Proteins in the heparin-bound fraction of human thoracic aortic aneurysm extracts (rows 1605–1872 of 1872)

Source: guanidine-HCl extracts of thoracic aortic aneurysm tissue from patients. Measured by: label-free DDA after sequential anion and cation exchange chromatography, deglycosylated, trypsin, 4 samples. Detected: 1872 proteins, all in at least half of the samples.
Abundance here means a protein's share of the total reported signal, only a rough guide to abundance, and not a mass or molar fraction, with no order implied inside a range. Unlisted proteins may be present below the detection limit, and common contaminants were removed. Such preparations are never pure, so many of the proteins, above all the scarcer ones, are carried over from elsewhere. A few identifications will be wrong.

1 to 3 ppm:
- AARS1 [P49588]
- ABCE1 [P61221]
- ACTN2 [P35609]
- ADSL [P30566]
- ALDH3A2 [P51648]
- ANGPTL2 [Q9UKU9]
- AP1G1 [O43747]
- ARHGAP10 [A1A4S6]
- ATP6V1B2 [P21281]
- B2M [P61769]
- BAG2 [O95816]
- BANF1 [O75531]
- BCAP31 [P51572]
- BZW1 [Q7L1Q6]
- CAB39L [Q9H9S4]
- CALU [O43852]
- CASK [O14936]
- CCDC134 [Q9H6E4]
- CCDC50 [Q8IVM0]
- CCN1 [O00622]
- CD200 [P41217]
- CDC5L [Q99459]
- CDIPT [O14735]
- CFHR3 [Q02985]
- CHCHD3 [Q9NX63]
- CMBL [Q96DG6]
- COPS6 [Q7L5N1]
- CPQ [Q9Y646]
- CRISPLD1 [Q9H336]
- CRLF1 [O75462]
- CSE1L [P55060]
- CSNK1A1/CSNK1A1L [P48729]
- CSNK2A1/CSNK2A3 [P68400]
- CTNNB1 [P35222]
- DAPK3 [O43293]
- DBNL [Q9UJU6]
- DDX46 [Q7L014]
- DES [P17661]
- DHX9 [Q08211]
- DKK2 [Q9UBU2]
- DNM1L [O00429]
- DPP3 [Q9NY33]
- DPP7 [Q9UHL4]
- ECI1 [P42126]
- EFHD2 [Q96C19]
- EHBP1L1 [Q8N3D4]
- EIF3E [P60228]
- EIF3F [O00303]
- EIF4A3 [P38919]
- ELOB [Q15370]
- ENOPH1 [Q9UHY7]
- FARSB [Q9NSD9]
- FAS [P25445]
- FCN2 [Q15485]
- FDPS [P14324]
- FKBP1A [P62942]
- FLOT1 [O75955]
- FLT1 [P17948]
- FN3KRP [Q9HA64]
- FTH1 [P02794]
- FUS [P35637]
- FYCO1 [Q9BQS8]
- GET3 [O43681]
- GIMAP4 [Q9NUV9]
- GMDS [O60547]
- GNPNAT1 [Q96EK6]
- GNS [P15586]
- GOLGA2 [Q08379]
- GOT1 [P17174]
- HEBP1 [Q9NRV9]
- HEXB [P07686]
- HNRNPH2 [P55795]
- HSD17B4 [P51659]
- HSDL2 [Q6YN16]
- HSPA4L [O95757]
- HUWE1 [Q7Z6Z7]
- IFITM3/IFITM2/IFITM1 [Q01628]
- IGFALS [P35858]
- IL34 [Q6ZMJ4]
- IPO5 [O00410]
- IPO7 [O95373]
- ITGA3 [P26006]
- ITGA5 [P08648]
- JPH2 [Q9BR39]
- KHSRP [Q92945]
- LAMB1 [P07942]
- LCN2 [P80188]
- LXN [Q9BS40]
- M6PR [P20645]
- MACF1 [Q9UPN3]
- MAGED2 [Q9UNF1]
- MAT2A [P31153]
- MDK [P21741]
- MGAT1 [P26572]
- MMRN2 [Q9H8L6]
- MPP1 [Q00013]
- MPP7 [Q5T2T1]
- MSRB3 [Q8IXL7]
- MX1 [P20591]
- NAP1L1 [P55209]
- NAPA [P54920]
- NDRG2 [Q9UN36]
- NDUFS6 [O75380]
- NHLRC2 [Q8NBF2]
- NPEPL1 [Q8NDH3]
- NQO1 [P15559]
- NRP1 [O14786]
- NT5E [P21589]
- NTN1 [O95631]
- NUDT5 [Q9UKK9]
- OCIAD1 [Q9NX40]
- OPTN [Q96CV9]
- OSBP [P22059]
- OTUD6B [Q8N6M0]
- PACSIN3 [Q9UKS6]
- PDE3A [Q14432]
- PDGFD [Q9GZP0]
- PDGFRL [Q15198]
- PGLS [O95336]
- PHAX [Q9H814]
- PHLDB3/PHLDB1 [Q6NSJ2]
- PLIN3 [O60664]
- PLOD1 [Q02809]
- PLXNB2 [O15031]
- PODN [Q7Z5L7]
- POGLUT1 [Q8NBL1]
- PPM1A [P35813]
- PPM1F [P49593]
- PPME1 [Q9Y570]
- PPP1R11 [O60927]
- PPP1R12C [Q9BZL4]
- PPP1R9B [Q96SB3]
- PRKAA1 [Q13131]
- PRNP [P04156]
- PRRC2C [Q9Y520]
- PSMC4 [P43686]
- PSMD8 [P48556]
- QARS1 [P47897]
- RAB1A [P62820]
- RAB31/RAB22A [Q13636]
- RANBP1 [P43487]
- RANBP2 [P49792]
- RBBP7/RBBP4 [Q16576]
- RBBP9 [O75884]
- RPL15 [P61313]
- RPL18 [Q07020]
- RPL31 [P62899]
- RPL32 [P62910]
- RPS17 [P08708]
- RPS28 [P62857]
- SEPTIN4 [O43236]
- SERPINB9 [P50453]
- SH3KBP1 [Q96B97]
- SLC44A2 [Q8IWA5]
- SLC4A1 [P02730]
- SLMAP [Q14BN4]
- SMAD2/SMAD3 [Q15796]
- SNTB1 [Q13884]
- SNX3 [O60493]
- SNX4 [O95219]
- SORT1 [Q99523]
- SRSF7 [Q16629]
- SSBP1 [Q04837]
- SSR1 [P43307]
- SSRP1 [Q08945]
- STC1 [P52823]
- SUCLA2 [Q9P2R7]
- SUSD2 [Q9UGT4]
- SYCP1 [Q15431]
- TBCB [Q99426]
- TFG [Q92734]
- THRAP3 [Q9Y2W1]
- TNFSF13 [O75888]
- TRIM47 [Q96LD4]
- TXNDC17 [Q9BRA2]
- UBA2 [Q9UBT2]
- UBA3 [Q8TBC4]
- UBE2V1 [Q13404]
- UFC1 [Q9Y3C8]
- UGGT1 [Q9NYU2]
- VASN [Q6EMK4]
- WIPF1 [O43516]

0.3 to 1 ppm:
- AAMDC [Q9H7C9]
- AFM [P43652]
- AGK [Q53H12]
- AGL [P35573]
- AIP [O00170]
- ARPC5L [Q9BPX5]
- ASAH1 [Q13510]
- BROX [Q5VW32]
- BTF3 [P20290]
- CCDC12 [Q8WUD4]
- CHMP4B [Q9H444]
- CLEC11A [Q9Y240]
- COBL [O75128]
- COX4I1 [P13073]
- DCTN2 [Q13561]
- DFFA [O00273]
- DHRS1 [Q96LJ7]
- DRG1 [Q9Y295]
- EEF1D [P29692]
- EEF1E1 [O43324]
- EIF2B1 [Q14232]
- FABP5 [Q01469]
- FAM120A [Q9NZB2]
- FAM3C [Q92520]
- FKBP10 [Q96AY3]
- FUBP1 [Q96AE4]
- HABP2 [Q14520]
- HIP1 [O00291]
- HNRNPUL1 [Q9BUJ2]
- HP1BP3 [Q5SSJ5]
- HSD17B11 [Q8NBQ5]
- IL17D [Q8TAD2]
- ISG15 [P05161]
- KRT19 [P08727]
- L3HYPDH [Q96EM0]
- LRG1 [P02750]
- LSP1 [P33241]
- MAP7D1 [Q3KQU3]
- MASP2 [O00187]
- MRPL49 [Q13405]
- MSI2 [Q96DH6]
- MYDGF [Q969H8]
- NAP1L4 [Q99733]
- NAPRT [Q6XQN6]
- NCKAP1 [Q9Y2A7]
- NEK9 [Q8TD19]
- NIBAN2 [Q96TA1]
- NIPSNAP2 [O75323]
- NT5DC1 [Q5TFE4]
- NUDT21 [O43809]
- ORM2 [P19652]
- PABPC4 [Q13310]
- PALM2AKAP2 [Q9Y2D5]
- PBDC1 [Q9BVG4]
- PEF1 [Q9UBV8]
- PPP2R2A [P63151]
- PSMD5 [Q16401]
- RAB11FIP5 [Q9BXF6]
- RABGAP1 [Q9Y3P9]
- RIC8A [Q9NPQ8]
- RPL27A [P46776]
- SAA4 [P35542]
- SGCE [O43556]
- SH3GLB2 [Q9NR46]
- SMARCC2 [Q8TAQ2]
- SPAG9 [O60271]
- SRI [P30626]
- SRM [P19623]
- SRSF2 [Q01130]
- SSH3 [Q8TE77]
- TBCEL [Q5QJ74]
- TMED2 [Q15363]
- TMX4 [Q9H1E5]
- TNKS1BP1 [Q9C0C2]
- TNPO1 [Q92973]
- TPP1 [O14773]
- TYMP [P19971]
- UBE2K [P61086]
- VPS45 [Q9NRW7]
- WASF2 [Q9Y6W5]
- XPO7 [Q9UIA9]

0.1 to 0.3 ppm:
- OAT [P04181]
- OGDH [Q02218]
- PEA15 [Q15121]
- SNX12 [Q9UMY4]
- VBP1 [P61758]